## Solanum lycopersicum HDS, 4-hydroxy-3-methylbut-2-en-1-yl diphosphate synthase (ferredoxin), chloroplastic

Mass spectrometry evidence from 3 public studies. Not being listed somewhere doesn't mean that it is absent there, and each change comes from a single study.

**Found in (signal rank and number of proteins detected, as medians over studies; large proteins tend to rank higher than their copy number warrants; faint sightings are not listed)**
leaf  rank 460 of 2100 (1 study)
stamen  rank 560 of 2100 (1 study)

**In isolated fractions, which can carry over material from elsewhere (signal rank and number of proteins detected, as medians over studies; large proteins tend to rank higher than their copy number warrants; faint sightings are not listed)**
phloem exudate  rank 160 of 1900 (1 study)